Klc2, Kinesin light chain 2 in Mus musculus

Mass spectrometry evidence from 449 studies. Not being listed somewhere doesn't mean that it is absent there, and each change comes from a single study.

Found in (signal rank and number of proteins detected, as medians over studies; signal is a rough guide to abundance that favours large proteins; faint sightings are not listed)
- cultured hippocampal neurons  rank 550 of 4400 (1 study)
- primary neurons  rank 870 of 9200 (1 study)
- dorsal root ganglion  rank 940 of 7900 (3 studies, 910 to 960)
- ventral tegmental area  rank 660 of 3200 (1 study)
- midbrain  rank 840 of 5100 (1 study)
- lung adenocarcinoma cells  rank 930 of 5500 (1 study)
- thalamus  rank 1200 of 8800 (1 study)
- hippocampal neurons  rank 1100 of 7300 (2 studies)
- sciatic nerve  rank 1100 of 6700 (4 studies, 720 to 1100)
- immortalized macrophages  rank 950 of 4900 (1 study)
- prefrontal cortex  rank 1000 of 5600 (4 studies, 770 to 1600)
- tenocytes  rank 1200 of 6200 (1 study)
- glomeruli  rank 1500 of 9700 (1 study)
- brainstem  rank 1100 of 5000 (2 studies, 860 to 1200)
- Purkinje cells  rank 770 of 2600 (1 study)
- olfactory bulb  rank 920 of 3600 (3 studies, 570 to 1100)
- striatum  rank 1100 of 5700 (7 studies, 990 to 2000)
- podocytes  rank 1300 of 7400 (1 study)
- muscle stem cells  rank 1200 of 5900 (2 studies, 1100 to 1300)
- mIMCD-3 cells  rank 1200 of 5100 (2 studies, 1000 to 1300)
- mast cells  rank 1300 of 6600 (1 study)
- Paneth cells (Mus musculus with Salmonella enterica)  rank 1100 of 4600 (1 study)
- cortical neurons  rank 1200 of 5200 (8 studies, middle half 870 to 1400)
- spinal cord  rank 960 of 3300 (5 studies, 850 to 1200)
- bEnd.3 cells  rank 1200 of 5300 (2 studies, 630 to 1900)
- Paneth cells  rank 1200 of 4600 (1 study)
- glomerulus  rank 1400 of 6200 (4 studies, 1100 to 3500)
- large intestine  rank 1500 of 7300 (1 study)
- testis  rank 1300 of 5500 (8 studies, middle half 1200 to 1500)
- primary myoblasts  rank 1400 of 6000 (1 study)
- Neuro-2a cells  rank 1500 of 6900 (3 studies, 1400 to 2600)
- cortical neurons (Mus musculus with West Nile virus)  rank 1300 of 4800 (1 study)
- CGR8 cells  rank 1500 of 6000 (1 study)
- embryonic cerebral cortex  rank 1600 of 6200 (2 studies, 1300 to 1900)
- brain  rank 1300 of 4400 (42 studies, middle half 930 to 1500)
- ovary  rank 1700 of 6900 (2 studies, 1400 to 2000)
- cerebellum  rank 1200 of 3600 (11 studies, middle half 980 to 1400)
- diaphragm  rank 1600 of 6100 (1 study)
- hippocampus  rank 1400 of 4300 (42 studies, middle half 960 to 1500)
- subcutaneous white adipose tissue  rank 1700 of 6100 (1 study)
- gonadal adipose tissue  rank 1700 of 6400 (1 study)
- nucleus accumbens  rank 1300 of 3600 (2 studies, 1000 to 1600)
- frontal cortex  rank 1600 of 5400 (2 studies, 1200 to 2100)
- muscle-tendon junction  rank 1300 of 3400 (1 study)
- hypothalamus  rank 1600 of 5000 (8 studies, middle half 1000 to 1700)
- forebrain  rank 1500 of 4700 (2 studies, 1200 to 1900)
- AML12 cells  rank 1400 of 4100 (3 studies, 1300 to 1900)
- cerebral cortex  rank 1600 of 5000 (13 studies, middle half 1200 to 1800)
- cortical cultures  rank 770 of 1100 (1 study)
- leukemia stem cells  rank 1800 of 6100 (2 studies, 1300 to 2400)
- MutuDC cells  rank 1900 of 6400 (1 study)
- neocortex  rank 1700 of 5100 (1 study)
- corpus callosum  rank 1700 of 5100 (2 studies, 1700 to 1800)
- neural stem cells  rank 1900 of 6200 (2 studies, 1400 to 2400)
- GT1-7 cells  rank 1500 of 3700 (1 study)
- posterior presomitic mesoderm  rank 2100 of 7400 (1 study)
- bone marrow  rank 1900 of 6200 (1 study)
- embryo head  rank 2100 of 7400 (1 study)
- pancreatic islets  rank 1900 of 5900 (5 studies, 1700 to 2300)
- C2C12 cells  rank 2000 of 6100 (2 studies, 1400 to 2500)
- gonadal white adipocytes  rank 2300 of 7600 (1 study)
- MIN6 cells  rank 1900 of 5600 (2 studies, 1800 to 2100)
- BMA3.1A7 cells  rank 2000 of 5500 (1 study)
- C2C12 myotubes  rank 1600 of 3700 (4 studies, 880 to 2700)
- cortico-hippocampal neurons  rank 1600 of 3800 (1 study)
- forebrain excitatory neurons  rank 1800 of 4700 (1 study)
- LM3 cells  rank 2000 of 5800 (1 study)
- B16-F10 cells  rank 2300 of 7400 (1 study)
- mixed forebrain culture  rank 1600 of 3300 (1 study)
- calvarial osteoblasts  rank 1900 of 4800 (1 study)
- anterior presomitic mesoderm  rank 2400 of 7500 (1 study)
- muscle  rank 1700 of 3500 (2 studies, 1200 to 2100)
- B16 cells  rank 2100 of 5600 (1 study)
- small intestine  rank 2000 of 5200 (1 study)
- colon (Mus musculus with Citrobacter rodentium)  rank 1900 of 4700 (1 study)
- somites  rank 2500 of 7500 (1 study)
- embryonic fibroblasts  rank 2300 of 6400 (18 studies, middle half 1700 to 2600)
- lung  rank 2300 of 6300 (14 studies, middle half 1600 to 3300)
- neural retina  rank 2300 of 6200 (2 studies, 1800 to 2900)
- heart left ventricle  rank 2000 of 4700 (2 studies, 1800 to 2300)
- NCU10K cells  rank 1800 of 3600 (1 study)
- intestine  rank 2700 of 7800 (2 studies, 1900 to 3400)
- skeletal muscle  rank 1800 of 3700 (11 studies, middle half 1400 to 2000)
- hippocampal CA pyramidal cell layer  rank 1900 of 3800 (1 study)
- retina  rank 2400 of 6100 (5 studies, 1200 to 3000)
- spermatocytes  rank 2600 of 7000 (1 study)
- soleus muscle  rank 2200 of 4900 (4 studies, 1200 to 2800)
- Pfa1 embryonic fibroblasts  rank 1600 of 2800 (1 study)
- gastruloids  rank 2200 of 5000 (1 study)
- kidney glomerulus  rank 2900 of 8800 (1 study)
- colon  rank 2600 of 6800 (4 studies, 1800 to 3300)
- J774A.1 cells  rank 2400 of 5900 (1 study)
- round spermatids  rank 2500 of 6100 (2 studies, 2400 to 2600)
- dentate gyrus  rank 2000 of 3800 (2 studies, 1600 to 2300)
- visceral adipose tissue  rank 2500 of 6300 (2 studies, 1700 to 3300)
- neural progenitor cells  rank 2200 of 4600 (2 studies, 1400 to 2900)
- pancreas  rank 2800 of 7400 (2 studies, 1500 to 4100)
- gastrocnemius muscle  rank 2000 of 3800 (4 studies, 1600 to 2500)
- MII oocytes  rank 2300 of 5200 (2 studies, 2100 to 2600)
- quadriceps muscle  rank 2300 of 4700 (2 studies, 1800 to 2700)
- heart  rank 2300 of 4700 (15 studies, middle half 2100 to 2700)
- NIH-3T3 cells  rank 2300 of 4900 (7 studies, 1600 to 2700)
- cerebrospinal fluid  rank 1800 of 2800 (1 study)
- kidney  rank 2600 of 5900 (15 studies, middle half 2300 to 2900)
- Hepa 1-6 cells  rank 3000 of 7800 (1 study)
- lens  rank 1900 of 3100 (2 studies, 1700 to 2000)
- spleen  rank 2900 of 7400 (8 studies, middle half 2500 to 3700)
- NSC-34 cells  rank 2700 of 6300 (1 study)
- paw skin  rank 2900 of 6900 (2 studies, 2700 to 3000)
- macrophages  rank 2600 of 5500 (2 studies, 2400 to 2700)
- pancreatic cancer organoids  rank 2500 of 5100 (1 study)
- bone marrow-derived macrophages  rank 2800 of 6400 (4 studies, 1800 to 3700)
- mini-oocytes  rank 2700 of 6000 (1 study)
- left ventricle  rank 2500 of 4900 (3 studies, 2400 to 3300)
- cardiac outflow tract  rank 2800 of 6200 (1 study)
- RAW264.7 cells  rank 2600 of 5300 (3 studies, 1000 to 2600)
- cardiomyocytes  rank 2700 of 5800 (2 studies, 1900 to 3400)
- brain endothelial cells  rank 3000 of 7200 (1 study)
- dentate gyrus granule cell layer  rank 2200 of 3700 (1 study)
- tibialis anterior muscle  rank 1900 of 3000 (1 study)
- stomach  rank 3100 of 7700 (3 studies, 1600 to 4500)
- subcutaneous adipose tissue  rank 2800 of 6200 (2 studies, 2500 to 3200)
- IMG microglial cells  rank 3200 of 7700 (2 studies, 2000 to 4400)
- reprogrammed hepatocytes  rank 2200 of 3800 (1 study)
- Th2 cells  rank 3100 of 7200 (2 studies, 2400 to 3700)
- fibroblasts  rank 3200 of 7900 (1 study)
- head  rank 2800 of 5800 (1 study)
- colon epithelial cells  rank 3000 of 6800 (3 studies, 3000 to 3800)
- cortex  rank 2700 of 5400 (2 studies, 1700 to 3800)
- adipose tissue  rank 3000 of 6500 (1 study)
- brown adipose tissue  rank 2900 of 6100 (3 studies, 2600 to 3500)
- granulosa cells  rank 2100 of 3200 (1 study)
- neuroblastoma tumor  rank 3400 of 8200 (2 studies, 3100 to 3700)
- pancreatic cancer cells  rank 3200 of 7100 (1 study)
- colon epithelium (Mus musculus with Citrobacter rodentium)  rank 3100 of 6300 (1 study)
- CLU177 cells  rank 2500 of 4100 (1 study)
- spinal cord stem cell cultures  rank 3400 of 7700 (1 study)
- MH22a cells  rank 3100 of 6300 (1 study)
- immortalized bone marrow-derived macrophages  rank 2600 of 4400 (3 studies, 1900 to 2800)
- cultured microglia  rank 3300 of 7000 (1 study)
- Y1 cells  rank 2300 of 3400 (1 study)
- retinal progenitor cells  rank 2700 of 4700 (1 study)
- γδT17 cells  rank 3100 of 6100 (1 study)
- circle of Willis  rank 2500 of 4000 (1 study)
- lung neutrophils  rank 2500 of 3800 (1 study)
- pancreatic epithelial cells  rank 3000 of 5400 (1 study)
- right ventricle  rank 3000 of 5100 (1 study)
- activated B cells  rank 3700 of 7800 (2 studies, 3500 to 3900)
- inhibitory forebrain neurons  rank 2600 of 3800 (1 study)
- embryonic stem cells  rank 3200 of 5900 (14 studies, middle half 2900 to 3600)
- Hoxb8-derived macrophages  rank 2800 of 4300 (1 study)
- thoracic aorta  rank 3800 of 7900 (1 study)
- T cells  rank 3700 of 7400 (1 study)
- microglia  rank 3500 of 6700 (6 studies, 2500 to 4700)
- pluripotent stem cells  rank 3600 of 7000 (1 study)
- spinal cord neural stem cells  rank 3200 of 5400 (1 study)
- embryo  rank 3300 of 5700 (1 study)
- aorta  rank 2800 of 4200 (2 studies, 2300 to 3300)
- Ba/F3 cells  rank 3200 of 5300 (2 studies, 3000 to 3400)
- kidney tubules  rank 3600 of 6600 (1 study)
- full-grown oocytes  rank 2900 of 4200 (1 study)
- ML-1 cells  rank 3800 of 7000 (1 study)
- spermatogonia  rank 3900 of 7300 (1 study)
- thymus  rank 4000 of 7900 (2 studies, 4000 to 4100)
- left atrium  rank 3300 of 5300 (2 studies, 3100 to 3500)
- E0771 cells  rank 3600 of 6000 (1 study)
- cortical astrocytes  rank 3800 of 6500 (1 study)
- hepatocytes  rank 4000 of 7100 (2 studies, 3800 to 4100)
- N9 microglia  rank 3700 of 6300 (1 study)
- lung fibroblasts  rank 4000 of 7100 (1 study)
- right atrium  rank 3500 of 5500 (1 study)
- spinal cord macrophages  rank 4400 of 8400 (1 study)
- lymph node T cells  rank 4000 of 7000 (1 study)
- liver  rank 3900 of 6400 (14 studies, middle half 3400 to 4400)
- BV-2 cells  rank 4400 of 8100 (1 study)
- splenic red pulp macrophages  rank 4000 of 6400 (1 study)
- lung tumor  rank 3700 of 5500 (1 study)
- B cells  rank 4200 of 7000 (2 studies, 3900 to 4500)
- CD8+ T cells  rank 4200 of 7100 (7 studies, 2800 to 5100)
- small cell lung cancer cells  rank 3900 of 5700 (1 study)
- astrocytes  rank 4200 of 6200 (1 study)
- CD4+ T cells  rank 4500 of 7100 (3 studies, 2000 to 4900)
- cytotoxic T cells  rank 4400 of 6700 (4 studies, 3800 to 4600)
- hematopoietic progenitor cells  rank 4600 of 6600 (1 study)
- hippocampal graft (Homo sapiens with Mus musculus)  rank 4900 of 7600 (1 study)
- blood progenitor cells  rank 5600 of 8300 (1 study)
- hepatoma cells  rank 5700 of 8600 (1 study)

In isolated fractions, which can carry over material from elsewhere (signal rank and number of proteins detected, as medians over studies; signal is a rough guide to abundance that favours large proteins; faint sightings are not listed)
- striatum synaptosomes, synaptosomes  rank 450 of 2500 (1 study)
- hippocampus, cytosol  rank 1000 of 7800 (1 study)
- brain, synaptoneurosomes  rank 820 of 4300 (1 study)
- C2C12 cells, cytoplasm  rank 1200 of 6900 (1 study)
- cerebral cortex, cytosol  rank 1300 of 8200 (1 study)
- cerebral cortex, synaptosomes  rank 1200 of 6400 (2 studies)
- brain and spinal cord, myelin  rank 1000 of 4400 (1 study)
- cortical neuron neurites, neurites  rank 1000 of 4500 (1 study)
- cerebral cortex, synaptoneurosomes  rank 1400 of 8600 (1 study)
- brain, mitochondria  rank 860 of 3100 (1 study)
- hippocampus, synaptosomes  rank 1100 of 5000 (3 studies, 920 to 1300)
- spinal cord, insoluble fraction  rank 990 of 3800 (1 study)
- mesothelial cells, cytosol  rank 1200 of 4200 (1 study)
- inferior colliculus, synaptosome-enriched P2 fraction  rank 1300 of 4700 (1 study)
- striatum, synaptosomes  rank 1700 of 7800 (1 study)
- C2C12 cells, nucleus  rank 1700 of 5800 (1 study)
- kidney, nuclear extract  rank 2000 of 7200 (1 study)

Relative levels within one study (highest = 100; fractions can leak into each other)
- left ventricle 100, left atrium 56, right ventricle 55, right atrium 40
- late 1-cell embryo 100, late 2-cell embryo 93, 4-cell embryo 77, MII oocytes 67, down to blastocyst 31
- brain 100, kidney 46, liver 34
- brain 100, skeletal muscle 45, lung 36, heart 31, down to liver 12
- dorsal root ganglion 100, sciatic nerve 93, dorsal spinal cord 89, paw skin 20
- fractions of neural stem cells: cytosol 100, whole 61, nucleus 37

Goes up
- TLR9 ligand added vs none, in wild-type B cells stimulated with anti-IgM and anti-CD40, in splenic CD23+ B cells from mice, purified and stimulated in vitro: 1.4-fold (n=4)
- TLR9 ligand added vs none, in Rock1 knockout B cells stimulated with anti-IgM and anti-CD40, in splenic CD23+ B cells from mice, purified and stimulated in vitro: 1.4-fold (n=4)
- PGN4.9 nanoadjuvant vs no nanoadjuvant, in IL-4-polarised macrophages, in bone marrow-derived macrophages from C57BL/6 mice differentiated in culture with M-CSF: 2.7-fold (n=3)
- DSS colitis day 80 vs healthy, in decellularized extracellular matrix of colon from mice: 2.2-fold (n=5)
- Lonp1 siRNA knockdown (48 h) vs non-targeting siRNA, in immortalized mouse embryonic fibroblasts: 1.8-fold (n=3)
- Clpp knockout plus Lonp1 knockdown vs control, in immortalized mouse embryonic fibroblasts: 1.6-fold (n=3)
- Lonp1 siRNA knockdown vs non-targeting siRNA, both in Clpp knockout cells, in immortalized mouse embryonic fibroblasts: 1.9-fold (n=3)
- 48 h of epiblast-like cell induction vs untreated, in mouse embryonic stem cells (E14TG2a) differentiated towards epiblast-like cells: 1.5-fold (n=4)
- 72 h of epiblast-like cell induction vs untreated, in mouse embryonic stem cells (E14TG2a) differentiated towards epiblast-like cells: 2.2-fold (n=4)
- serum/LIF steady state vs 2iL ground state, in mouse E14Tg2a embryonic stem cells: quantified only in SL steady state (n=3)
- epiblast-like stem cells (72 h) vs 2iL ground state, in mouse E14Tg2a embryonic stem cells: quantified only in EpiLSC (n=3)
- 2iL to serum/LIF for 1 day vs 2iL, in mouse E14Tg2a embryonic stem cells: quantified only in SL day 1 (n=3)
- 2iL to serum/LIF for 3 days vs 2iL, in mouse E14Tg2a embryonic stem cells: quantified only in SL day 3 (n=3)
- medium from Atg7 knockout adipocytes vs medium from wild type adipocytes, both on high-fat diet, in medium conditioned for 24 h by gonadal white adipose tissue adipocytes from high-fat-diet-fed mice: 1.5-fold (n=4)
- Bud23 knockout (Mck-Cre) vs Cre-negative littermate control, in hearts of 26-day-old Bud23 fl/fl mice: 1.8-fold (n=3)
- cardiac-specific Cox10 knockout vs wild type, in heart of young mice: 1.6-fold (n=5)
- Barth syndrome model vs wild type, both given solvent, in heart tissue of mice: 6.8-fold (n=3)
- LPS (24 h) vs untreated, in wild type cells, in immortalized adult-derived mouse microglial (IMG) cells: 1.5-fold (n=3)
- transfected Kdo2-lipid A (1 ng/mL, 24 h) vs untreated, in immortalized bone-marrow-derived macrophages from mice: 2.3-fold (n=3)
- Pam3CSK4 priming then transfected Kdo2-lipid A vs untreated, in immortalized bone-marrow-derived macrophages from mice: 1.6-fold (n=3)
- late 1-cell embryo vs MII oocyte, in mouse oocytes and preimplantation embryos: 1.5-fold (n=3)
- hepatocyte-specific Atg7 knockout vs control, in cytoplasmic fraction of livers from 3-month-old C57BL/6 mice: 3.4-fold
- valinomycin vs vehicle, in mouse NIH-3T3 fibroblasts: 1.7-fold (n=3)
- postnatal day 5 vs day 2, in oocytes isolated from mouse ovaries: 3.8-fold (n=6)

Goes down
- anti-CD40 + IL-4 (40 h) vs naive, in B cells purified from lymph nodes of adult C57BL/6 mice: 1.8-fold (n=3)
- sorafenib vs DMSO, in C2C12 mouse myotubes: 1.6-fold (n=3)
- COX10 knockout vs wild type, in gastrocnemius muscle of adult male mice: 1.5-fold (n=3)
- LPS (6 h) vs untreated, in immortalized mouse macrophages (wild type): 2-fold (n=3)
- LPS (6 h) vs untreated, in MARCKS knockout cells, in immortalized mouse macrophages with CRISPR MARCKS knockout: 1.9-fold (n=3)
- LPS (24 h) vs untreated, in MARCKS knockout cells, in immortalized mouse macrophages with CRISPR MARCKS knockout: 1.8-fold (n=3)
- low arginine vs normal arginine medium, both with DMSO, in mouse MBEC4 brain microvascular endothelial cells: 1.5-fold (n=3)
- osmotic stress (sucrose 450 mosm/L, 24 h) vs control medium, both Bpgm knockdown, in mouse embryonic fibroblast (MEF) cells: 1.7-fold (n=5)
- postnatal day 15 vs day 10, in oocytes isolated from mouse ovaries: 2.1-fold (n=6)
- Mfn2 knockout vs control, at 8 weeks, in YFP-high sorted Purkinje neurons of mice: 1.6-fold (n=3)
- spared nerve injury vs sham surgery, 14 days after, in sciatic nerve of 4-week-old female mice: 1.7-fold (n=5)
- spared nerve injury vs sham surgery, 14 days after, in sciatic nerve of 4-week-old male mice: 1.7-fold (n=6)

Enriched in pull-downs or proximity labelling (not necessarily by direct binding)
- anti-EZH2 pull-down vs IgG control, in immunoprecipitates from the cytoplasmic fraction of mouse B16 melanoma cells: quantified only in EZH2 IP (n=3)
- poly-dG pull-down vs poly-dA pull-down, in biotin-poly-dG (15-mer) pull-downs from brain lysate of 16-week-old C57BL/6J mice vs biotin-poly-dA (15-mer) pull-downs from brain lysate of 16-week-old C57BL/6J mice: 6.5-fold (n=2)
- PKA phospho-substrate antibody pull-down vs IgG control, in anti-PKA phospho-substrate (RRXS/T) pull-downs from wild-type mouse brain: quantified only in PKA substrate IP (n=4)
- alpha-adducin pull-down vs control IgG, in co-immunoprecipitates from cultured mouse hippocampal neurons (DIV 20): quantified only in adducin bait (n=2)
- APEX2 labeling vs APEX2-negative control, in streptavidin pull-downs from medial forebrain bundle of adult mice with APEX2 expressed in dopaminergic neurons: quantified only in MFB APEX2 (n=4)
- anti-α1 IP vs anti-Gria2/3 control IP, in immunoprecipitates from mouse olfactory bulb extract: 4.5-fold (n=4)
- Advillin-Cre TurboID vs Cre-negative control, both given biotin water, in streptavidin pull-downs from plantar paw skin of adult mice fed biotin water: quantified only in TurboID peripheral terminals (n=9)
- R3 peptide pull-down vs A3 control peptide pull-down, in pull-downs with biotinylated peptides from sciatic nerve axoplasm of mice: 9.5-fold (n=3)
- APEX2 labeling vs APEX2-negative control, in streptavidin pull-downs from striatum of adult mice with APEX2 expressed in dopaminergic neurons: quantified only in Str APEX2 (n=4)
- Anxa1-Cre APEX2 pull-down vs Cre-negative control, Lrrk2 G2019S vehicle, in streptavidin pull-downs of APEX2-biotinylated proteins from the striatum of adult mice with Anxa1-Cre-targeted dopamine axons: 38-fold (n=3)
- Anxa1-Cre APEX2 pull-down vs Cre-negative control, Lrrk2 G2019S vehicle, in streptavidin pull-downs of APEX2-biotinylated proteins from the substantia nigra pars compacta of adult mice with Anxa1-Cre-targeted dopamine neurons: 6.2-fold (n=3)

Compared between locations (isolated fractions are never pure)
- isolated brain endothelial cells vs full brain tissue, in Mus musculus: 8.9-fold lower (n=4)
- kidney vs brain, in Mus musculus: 2.2-fold lower (n=2)
- kidney vs liver, ZT4, in Mus musculus nuclear extract: 7.3-fold higher (n=3)
- kidney vs liver, ZT7, in Mus musculus nuclear extract: 5.3-fold higher (n=3)
- kidney vs liver, ZT10, in Mus musculus nuclear extract: 6.7-fold higher (n=3)
- left atrium vs left ventricle, in heart tissue of mice: 1.8-fold lower (n=3)
- liver vs brain, in Mus musculus: 3-fold lower (n=2)
- lung vs liver, ZT7, in Mus musculus nuclear extract: 2.9-fold higher (n=3)
- lung vs liver, ZT10, in Mus musculus nuclear extract: 3.7-fold higher (n=3)
- nucleus vs whole cell input, in mouse neural stem cells: 1.7-fold lower (n=4)
- nucleus vs cytosol, in mouse neural stem cells: 2.7-fold lower (n=4)
- podocytes vs endothelial cells, in Mus musculus: 3.2-fold higher (n=5)
- tendon vs central muscle, in soleus muscle of mice, dissected into parts: 3.9-fold lower (n=4)
- tendon vs muscle-tendon junction, in soleus muscle of mice, dissected into parts: 3.3-fold lower (n=4)

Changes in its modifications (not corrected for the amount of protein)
- S443 phosphorylation (O88448): day 3 vs day 1 after plating, wild-type Erk1, in mouse NIH3T3 cell clones stably expressing human Erk1: 2.3-fold lower (n=3)
- S505 phosphorylation (O88448): HBSS starvation (1 h) vs fed DMEM, in ULK1-re-expressing cells, in ULK1/ULK2 double knockout mouse embryonic fibroblasts: 1.9-fold higher (n=5)
- S505 phosphorylation (O88448): 450 mOsm/l medium vs 350 mOsm/l control, both at 37 °C, in quiescent primary lung fibroblasts from mice, grown to confluence in culture: 1.4-fold higher (n=2)
- S505 phosphorylation (O88448): compound 258 (2 h) vs vehicle (2 h), in muscle bundles of mice: 2.9-fold higher (n=5)
- S505 phosphorylation (O88448): compound 258 (30 min) vs vehicle (30 min), in muscle bundles of mice: 1.9-fold higher (n=5)
- S550 phosphorylation (O88448): P301S (PS19) tauopathy model vs wild type, in brain (anterior left hemisphere) of mice: 3.4-fold higher (n=4)
- S550 phosphorylation (O88448): TrkC D240A;D242A knock-in vs wild type, in cortex of 4-6 week-old mice: 1.3-fold higher (n=4)
- S550 phosphorylation (O88448): HBSS starvation (1 h) vs fed DMEM, in ULK1-re-expressing cells, in ULK1/ULK2 double knockout mouse embryonic fibroblasts: 1.8-fold higher (n=5)
- S551 phosphorylation (O88448): norepinephrine (30 min) vs untreated, in isolated pancreatic islets of mice: 1.8-fold lower (n=3)
- S575 phosphorylation (O88448): K3 tauopathy transgenic vs wild type, both vehicle-treated, in brain hemispheres of mice: 1.4-fold higher (n=4)
- S575 phosphorylation (O88448): HBSS starvation (1 h) vs fed DMEM, in ULK1-re-expressing cells, in ULK1/ULK2 double knockout mouse embryonic fibroblasts: 1.9-fold higher (n=5)
- S575 phosphorylation (O88448): 450 mOsm/l medium vs 350 mOsm/l control, both at 37 °C, in quiescent primary lung fibroblasts from mice, grown to confluence in culture: 1.3-fold higher (n=2)
- S575 phosphorylation (O88448): day 3 vs day 1 after plating, Erk1 R84H, in mouse NIH3T3 cell clones stably expressing human Erk1: 5.4-fold lower (n=3)
- S575 phosphorylation (O88448): BVD-523 vs no inhibitor, wild-type Erk1, day 3, in mouse NIH3T3 cell clones stably expressing human Erk1: 6.5-fold lower (n=3)
- S575 phosphorylation (O88448): BVD-523 vs no inhibitor, Erk1 R84S, day 3, in mouse NIH3T3 cell clones stably expressing human Erk1: 5.8-fold lower (n=3)